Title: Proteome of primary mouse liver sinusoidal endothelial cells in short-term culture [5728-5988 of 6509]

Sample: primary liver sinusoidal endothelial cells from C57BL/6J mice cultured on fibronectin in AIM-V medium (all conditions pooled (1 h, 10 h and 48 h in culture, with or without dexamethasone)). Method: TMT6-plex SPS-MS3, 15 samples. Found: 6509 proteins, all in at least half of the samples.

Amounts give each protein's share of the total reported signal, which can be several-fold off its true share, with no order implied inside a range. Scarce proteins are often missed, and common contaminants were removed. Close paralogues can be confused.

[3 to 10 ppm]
- Uncharacterized protein KIAA0930 homolog (5031439G07Rik) [Q3UE31]
- Angiotensin-converting enzyme (Ace) [P09470]
- Adiponectin receptor protein 1 (Adipor1) [Q91VH1]
- Arf-GAP with GTPase, ANK repeat and PH domain-containing protein 1 (Agap1) [Q8BXK8]
- ALS2 C-terminal-like protein (Als2cl) [Q60I26]
- Ankyrin repeat and IBR domain-containing protein 1 (Ankib1) [Q6ZPS6]
- tRNA endonuclease ANKZF1 (Ankzf1) [Q80UU1]
- Anthrax toxin receptor 2 (Antxr2) [Q6DFX2]
- AP-3 complex subunit sigma-2 (Ap3s2) [Q8BSZ2]
- Arfaptin-2 (Arfip2) [Q8K221]
- Armadillo repeat-containing X-linked protein 1 (Armcx1) [Q9CX83]
- Zinc-alpha-2-glycoprotein (Azgp1) [Q64726]
- Beta-1,3-glucosyltransferase (B3glct) [Q8BHT6]
- Protein BANP (Banp) [Q8VBU8]
- Bifunctional apoptosis regulator (Bfar) [Q8R079]
- BRCA1-associated protein (Brap) [Q99MP8]
- C-C motif chemokine 5 (Ccl5) [P30882]
- Cerebral cavernous malformations 2 protein-like (Ccm2l) [Q8VCC6]
- T-lymphocyte activation antigen CD86 (Cd86) [P42082]
- E2 ubiquitin-conjugating enzyme (Cdc34b) [A0A087WP01]
- Cyclin-dependent kinase 4 inhibitor B (Cdkn2b) [P55271]
- CCAAT/enhancer-binding protein delta (Cebpd) [Q00322]
- CCAAT/enhancer-binding protein zeta (Cebpz) [P53569]
- Centrosomal protein 192 (Cep192) [E9Q4Y4]
- Centrosomal protein 43 (Cep43) [Q66JX5]
- Ceramide synthase 4 (Cers4) [Q9D6J1]
- C-type lectin domain family 12 member A (Clec12a) [Q504P2]
- C-type lectin domain family 1 member A (Clec1a) [Q8BWY2]
- C-Maf-inducing protein (Cmip) [Q9D486]
- Ceramide-1-phosphate transfer protein (Cptp) [Q8BS40]
- Cytokine receptor-like factor 2 (Crlf2) [Q8CII9]
- Cytochrome P450 4A14 (Cyp4a14) [O35728]
- Probable ATP-dependent RNA helicase DDX59 (Ddx59) [Q9DBN9]
- Diacylglycerol kinase alpha (Dgka) [O88673]
- Dehydrogenase/reductase SDR family member 11 (Dhrs11) [Q3U0B3]
- Dynein axonemal assembly factor 5 (Dnaaf5) [B9EJR8]
- Dedicator of cytokinesis protein 2 (Dock2) [Q8C3J5]
- Protein DOP1A (Dop1a) [Q8BL99]
- Thymidylate kinase (Dtymk) [P97930]
- Segment polarity protein dishevelled homolog DVL-1 (Dvl1) [P51141]
- Elongator complex protein 5 (Elp5) [Q99L85]
- Ribosomal RNA small subunit methyltransferase NEP1 (Emg1) [O35130]
- Ectonucleotide pyrophosphatase/phosphodiesterase family member 5 (Enpp5) [Q9EQG7]
- Constitutive coactivator of PPAR-gamma-like protein 2 (Fam120c) [Q8C3F2]
- FAST kinase domain-containing protein 2, mitochondrial (Fastkd2) [Q922E6]
- F-BAR and double SH3 domains protein 1 (Fchsd1) [Q6PFY1]
- UAP56-interacting factor (Fyttd1) [Q91Z49]
- GAS2-like protein 1 (Gas2l1) [Q8JZP9]
- Intron Large complex component GCFC2 (Gcfc2) [Q8BKT3]
- Guanine deaminase (Gda) [Q9R111]
- Nucleolar GTP-binding protein 2 (Gnl2) [Q99LH1]
- G-protein coupled receptor family C group 5 member C (Gprc5c) [Q8K3J9]
- Glutathione S-transferase Mu 7 (Gstm7) [Q80W21]
- General transcription factor IIE subunit 1 (Gtf2e1) [Q9D0D5]
- General transcription factor IIH subunit 3 (Gtf2h3) [Q8VD76]
- HEAT repeat-containing protein 6 (Heatr6) [Q6P1G0]
- E3 ubiquitin-protein ligase HECW2 (Hecw2) [Q6I6G8]
- Protein HGH1 homolog (Hgh1) [Q8C3I8]
- Protein HIRA (Hira) [Q61666]
- Histamine N-methyltransferase (Hnmt) [Q91VF2]
- Interleukin-18-binding protein (Il18bp) [Q9Z0M9]
- Cytokine receptor common subunit gamma (Il2rg) [P34902]
- U3 small nucleolar ribonucleoprotein protein IMP3 (Imp3) [Q921Y2]
- SOSS complex subunit C (Inip) [Q3TXT3]
- Chromatin-remodeling ATPase INO80 (Ino80) [Q6ZPV2]
- Importin-13 (Ipo13) [Q8K0C1]
- Interferon regulatory factor 7 (Irf7) [P70434]
- Integrin alpha-IIb (Itga2b) [Q9QUM0]
- Integrin beta-5 (Itgb5) [O70309]
- Inositol-trisphosphate 3-kinase C (Itpkc) [Q7TS72]
- Probable JmjC domain-containing histone demethylation protein 2C (Jmjd1c) [Q69ZK6]
- Kinesin-like protein KIF13A (Kif13a) [Q9EQW7]
- Microtubule-associated serine/threonine-protein kinase 4 (Mast4) [Q811L6]
- Major facilitator superfamily domain-containing protein 8 (Mfsd8) [Q8BH31]
- Migration and invasion enhancer 1 (Mien1) [Q9CQ86]
- Large ribosomal subunit protein uL3m (Mrpl3) [Q99N95]
- Large ribosomal subunit protein mL41 (Mrpl41) [Q9CQN7]
- Large ribosomal subunit protein bL9m (Mrpl9) [Q99N94]
- Magnesium transporter MRS2 homolog, mitochondrial (Mrs2) [Q5NCE8]
- Metastasis-associated protein MTA3 (Mta3) [Q924K8]
- Mitochondrial amidoxime-reducing component 1 (Mtarc1) [Q9CW42]
- Protein MTSS 2 (Mtss2) [Q6P9S0]
- NF-kappa-B inhibitor zeta (Nfkbiz) [Q9EST8]
- Neuroguidin (Ngdn) [Q9DB96]
- Nuclear receptor 2C2-associated protein (Nr2c2ap) [Q3TV70]
- Nuclear receptor-binding factor 2 (Nrbf2) [Q8VCQ3]
- Cytosolic Fe-S cluster assembly factor NUBP2 (Nubp2) [Q9R061]
- Proton-activated chloride channel (Pacc1) [Q9D771]
- Platelet-activating factor acetylhydrolase IB subunit alpha2 (Pafah1b2) [Q61206]
- Protein PALS2 (Pals2) [Q9JLB0]
- Poly(rC)-binding protein 3 (Pcbp3) [P57722]
- Peptide deformylase, mitochondrial (Pdf) [S4R2K0]
- GPI-anchor transamidase component PIGU (Pigu) [Q8K358]
- Phosphoinositide 3-kinase adapter protein 1 (Pik3ap1) [Q9EQ32]
- Serine/threonine-protein kinase pim-1 (Pim1) [P06803]
- Phosphatidylserine decarboxylase proenzyme, mitochondrial (Pisd) [Q8BSF4]
- Pleckstrin homology domain-containing family M member 1 (Plekhm1) [Q7TSI1]
- N-fatty-acyl-amino acid synthase/hydrolase PM20D1 (Pm20d1) [Q8C165]
- DNA-directed RNA polymerase III subunit RPC2 (Polr3b) [P59470]
- Protein phosphatase 1H (Ppm1h) [Q3UYC0]
- 3222402P14Rik protein (Ppp2r3a) [B2RXC8]
- Protein kinase C alpha type (Prkca) [P20444]
- Protein kinase C delta type (Prkcd) [P28867]
- Uncharacterized protein C1orf50 homolog (Q5EBG8)
- Sulfhydryl oxidase 2 (Qsox2) [Q3TMX7]
- RAF proto-oncogene serine/threonine-protein kinase (Raf1) [Q99N57]
- Probable arginine--tRNA ligase, mitochondrial (Rars2) [Q3U186]
- Ras-specific guanine nucleotide-releasing factor 2 (Rasgrf2) [P70392]
- RNA-binding protein 33 (Rbm33) [Q9CXK9]
- RNA-binding protein 45 (Rbm45) [Q8BHN5]
- RNA-binding protein 47 (Rbm47/Rbm46) [Q91WT8]
- RCC1 and BTB domain-containing protein 1 (Rcbtb1) [Q6NXM2]
- Retinol dehydrogenase 13 (Rdh13) [Q8CEE7]
- Ribosomal oxygenase 1 (Riox1) [Q9JJF3]
- E3 ubiquitin-protein ligase RNF169 (Rnf169) [E9Q7F2]
- Ribonuclease P protein subunit p25-like protein (Rpp25l) [Q99JH1]
- RRP12-like protein (Rrp12) [Q6P5B0]
- Arginine/serine-rich coiled-coil protein 2 (Rsrc2) [A2RTL5]
- RWD domain-containing protein 4 (Rwdd4) [Q9CPR1]
- SEC14-like protein 4 (Sec14l4) [Q8R0F9]
- Selenocysteine insertion sequence-binding protein 2-like (Secisbp2l) [Q6A098]
- Selenoprotein N (Selenon) [D3Z2R5]
- Semaphorin-4C (Sema4c) [Q64151]
- Protein SERAC1 (Serac1) [Q3U213]
- Serine incorporator 5 (Serinc5) [Q8BHJ6]
- Sestrin-2 (Sesn2) [P58043]
- SH2B adapter protein 1 (Sh2b1) [Q91ZM2]
- SH3 domain-binding protein 2 (Sh3bp2) [Q06649]
- SID1 transmembrane family member 2 (Sidt2) [Q8CIF6]
- Serine/threonine-protein kinase SIK2 (Sik2) [Q8CFH6]
- Mitochondrial adenyl nucleotide antiporter SLC25A25 (Slc25a25) [A2ASZ8]
- Kidney mitochondrial carrier protein 1 (Slc25a30) [Q9CR58]
- Solute carrier family 41 member 3 (Slc41a3) [Q921R8]
- Small integral membrane protein 12 (Smim12) [Q78RX3]
- Sorting nexin-16 (Snx16) [Q8C080]
- Sp140 nuclear body protein (Sp140) [Q6NSQ5]
- SLIT-ROBO Rho GTPase-activating protein 1 (Srgap1) [Q91Z69]
- Trimethylguanosine synthase (Tgs1) [Q923W1]
- Endosomal/lysosomal proton channel TMEM175 (Tmem175) [Q9CXY1]
- Tumor necrosis factor alpha-induced protein 8-like protein 2 (Tnfaip8l2) [Q9D8Y7]
- TraB domain-containing protein (Trabd) [Q99JY4]
- Tubby-related protein 3 (Tulp3) [O88413]
- BRCA1-A complex subunit RAP80 (Uimc1) [Q5U5Q9]
- Ubiquinol-cytochrome c reductase complex assembly factor 2 (Uqcc2) [Q9CQY6]
- U3 small nucleolar RNA-associated protein 14 homolog A (Utp14a) [Q640M1]
- U3 small nucleolar RNA-associated protein 18 homolog (Utp18) [Q5SSI6]
- Vesicle-associated membrane protein 4 (Vamp4) [O70480]
- tRNA (34-2'-O)-methyltransferase regulator WDR6 (Wdr6) [Q99ME2]
- Protein Wnt-2 (Wnt2) [P21552]
- NEDD4-like E3 ubiquitin-protein ligase WWP2 (Wwp2) [Q9DBH0]
- Threonylcarbamoyl-AMP synthase (Yrdc) [Q3U5F4]
- AN1-type zinc finger protein 6 (Zfand6) [Q9DCH6]
- E3 ubiquitin-protein ligase ZFP91 (Zfp91) [Q62511]
- Zinc finger protein 143 (Znf143/Znf76) [O70230]
- Zinc finger protein 22 (Znf22) [Q9ERU3]

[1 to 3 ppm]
- Protein Abitram (Abitram) [Q80ZQ9]
- Actin-related protein 5 (Actr5) [Q80US4]
- Actin-related protein 8 (Actr8) [Q8R2S9]
- Arf-GAP with dual PH domain-containing protein 2 (Adap2) [Q8R2V5]
- Adipose-secreted signaling protein (Adissp) [Q9D1K7]
- AF4/FMR2 family member 4 (Aff4) [Q9ESC8]
- Ankyrin repeat and MYND domain-containing protein 2 (Ankmy2) [Q3TPE9]
- AP-4 complex subunit epsilon-1 (Ap4e1) [Q80V94]
- Rho guanine nucleotide exchange factor 18 (Arhgef18) [Q6P9R4]
- Activating signal cointegrator 1 complex subunit 1 (Ascc1) [Q9D8Z1]
- Branched-chain alpha-ketoacid dehydrogenase kinase (Bckdk) [O55028]
- Complement C1r subcomponent-like protein (C1rl/C1ra/C1rb) [Q3UZ09]
- Threonylcarbamoyladenosine tRNA methylthiotransferase (Cdkal1) [Q91WE6]
- Cytosolic iron-sulfur assembly component 2B (Ciao2b) [Q9D187]
- Circadian locomoter output cycles protein kaput (Clock/Npas2) [O08785]
- Cytochrome c oxidase assembly factor 4 homolog, mitochondrial (COA4) [Q8BT51]
- Collagen alpha-1(XIV) chain (Col14a1) [Q80X19]
- Atypical kinase COQ8A, mitochondrial (Coq8a) [Q60936]
- CTD small phosphatase-like protein (Ctdspl) [P58465]
- Cytochrome P450 7B1 (Cyp7b1) [Q60991]
- DnaJ homolog subfamily B member 9 (Dnajb9) [Q9QYI6]
- DnaJ homolog subfamily C member 21 (Dnajc21) [E9Q8D0]
- Probable RNA-binding protein EIF1AD (Eif1ad) [Q3THJ3]
- Very long chain fatty acid elongase 1 (Elovl1) [Q9JLJ5]
- Histone-lysine N-methyltransferase EZH1 (Ezh1) [P70351]
- Protein farnesyltransferase subunit beta (Fntb) [Q8K2I1]
- tRNA (cytidine(32)/guanosine(34)-2'-O)-methyltransferase (Ftsj1) [Q8CBC7]
- Ribosome-releasing factor 2, mitochondrial (Gfm2) [Q8R2Q4]
- Glycerate kinase (Glyctk) [Q8QZY2]
- Glucocorticoid modulatory element-binding protein 1 (Gmeb1) [Q9JL60]
- Guanine nucleotide-binding protein G(o) subunit alpha (Gnao1) [P18872]
- Methyltransferase HEMK2 (Hemk2) [Q6SKR2]
- Immunoglobulin kappa chain variable 8-27 (Igkv8-27) [A0A075B5N4]
- Interleukin-1 alpha (Il1a) [P01582]
- Inhibin beta B chain (Inhbb) [Q04999]
- Interleukin-1 receptor-associated kinase-like 2 (Irak2) [Q8CFA1]
- Integrin beta-1-binding protein 1 (Itgb1bp1) [O35671]
- KAT8 regulatory NSL complex subunit 3 (Kansl3) [A2RSY1]
- Potassium channel tetramerisation domain containing 18 (Kctd18) [E0CZ26]
- Laminin subunit alpha-5 (Lama5) [Q61001]
- Leupaxin (Lpxn) [Q99N69]
- Leucine-rich repeat-containing protein 41 (Lrrc41) [Q8K1C9]
- Large subunit GTPase 1 homolog (Lsg1) [Q3UM18]
- LysM and putative peptidoglycan-binding domain-containing protein 3 (Lysmd3) [Q99LE3]
- Mucosa-associated lymphoid tissue lymphoma translocation protein 1 homolog (Malt1) [Q2TBA3]
- N6-Methyl-AMP deaminase (Mapda) [Q80SY6]
- Microspherule protein 1 (Mcrs1) [Q99L90]
- Mediator of RNA polymerase II transcription subunit 15 (Med15) [Q924H2]
- Mediator of RNA polymerase II transcription subunit 20 (Med20) [Q9R0X0]
- Mediator of RNA polymerase II transcription subunit 27 (Med27) [Q9DB40]
- [F-actin]-monooxygenase MICAL2 (Mical2) [Q8BML1]
- MLX-interacting protein (Mlxip) [Q2VPU4]
- Vacuolar fusion protein MON1 homolog B (Mon1b) [Q8BMQ8]
- Mitochondrial pyruvate carrier 1 (Mpc1) [P63030]
- Large ribosomal subunit protein uL15m (Mrpl15) [Q9CPR5]
- Large ribosomal subunit protein mL55 (Mrpl55) [Q9CZ83]
- Small ribosomal subunit protein mS40 (Mrps18b) [Q99N84]
- Unconventional myosin-Vb (Myo5b) [P21271]
- Mitotic-spindle organizing protein 1 (Mzt1) [Q8BUR9]
- Complex I intermediate-associated protein 30, mitochondrial (Ndufaf1) [Q9CWX2]
- Protein arginine methyltransferase NDUFAF7, mitochondrial (Ndufaf7) [Q9CWG8]
- Nucleolar protein 6 (Nol6) [Q8R5K4]
- Nuclear receptor subfamily 2 group C member 2 (Nr2c2) [P49117]
- Cancer-related nucleoside-triphosphatase homolog (Ntpcr) [Q9CQA9]
- Phenazine biosynthesis-like domain-containing protein 2 (Pbld2) [Q9CXN7]
- Programmed cell death protein 2-like (Pdcd2l) [Q8C5N5]
- Pirin (Pir) [Q9D711]
- RNA-binding protein PNO1 (Pno1) [Q9CPS7]
- Protein-tyrosine kinase 2-beta (Ptk2b) [Q9QVP9]
- Receptor-type tyrosine-protein phosphatase epsilon (Ptpre) [P49446]
- Ribonuclease H2 subunit C (Rnaseh2c) [Q9CQ18]
- Arginine/serine-rich protein 1 (Rsrp1) [Q3UC65]
- Protein SDA1 homolog (Sdad1) [Q80UZ2]
- Protein transport protein Sec61 subunit alpha isoform 2 (Sec61a2) [Q9JLR1]
- Selenium-binding protein 2 (Selenbp2) [Q63836]
- Sentrin-specific protease 7 (Senp7) [Q8BUH8]
- Organic cation/carnitine transporter 2 (Slc22a5) [Q9Z0E8]
- Sodium/nucleoside cotransporter 2 (Slc28a2/Slc28a1) [O88627]
- Solute carrier family 49 member 4 (Slc49a4) [Q8BFQ6]
- Probable RNA polymerase II nuclear localization protein SLC7A6OS (Slc7a6os) [Q7TPE5]
- Y+L amino acid transporter 1 (Slc7a7) [Q9Z1K8]
- Structural maintenance of chromosomes protein 1B (Smc1b) [Q920F6]
- Structural maintenance of chromosomes protein 2 (Smc2) [Q8CG48]
- Small integral membrane protein 7 (Smim7) [Q5RKS2]
- Synaptosomal-associated protein 47 (Snap47) [Q8R570]
- Spindle and centriole-associated protein 1 (Spice1) [Q8C804]
- SRSF protein kinase 1 (Srpk1) [O70551]
- StAR-related lipid transfer protein 4 (Stard4) [Q99JV5]
- Serine/threonine-protein kinase 11-interacting protein (Stk11ip) [Q3TAA7]
- Polycomb protein Suz12 (Suz12) [Q80U70]
- Transcription initiation factor TFIID subunit 5 (Taf5) [Q8C092]
- TBC1 domain family member 23 (Tbc1d23) [Q8K0F1]
- Telomere length regulation protein TEL2 homolog (Telo2) [Q9DC40]
- Mitochondrial import inner membrane translocase subunit Tim8 A (Timm8a1) [Q9WVA2]
- Transmembrane 7 superfamily member 3 (Tm7sf3) [Q9CRG1]
- Trafficking protein particle complex subunit 14 (Trappc14) [Q3UTZ3]
- tRNA (guanine(10)-N(2))-methyltransferase TRMT11 (Trmt11) [Q9CWH5]
- Titin (Ttn) [A2ASS6]
- Tumor suppressor candidate 2 (Tusc2) [Q9WVF8]
- Ubiquitin domain-containing protein 1 (Ubtd1) [Q91WB7]
- Ubiquitin carboxyl-terminal hydrolase 48 (Usp48) [Q3V0C5]
- Small subunit processome component 20 homolog (Utp20) [Q5XG71]
- Actin nucleation-promoting factor WAS (Was) [P70315]
- 3'-5' RNA helicase YTHDC2 (Ythdc2) [B2RR83]
- Zinc finger and BTB domain containing 21 (Zbtb21) [G3X9A3]
- Zinc finger protein 706 (Znf706) [Q9D115]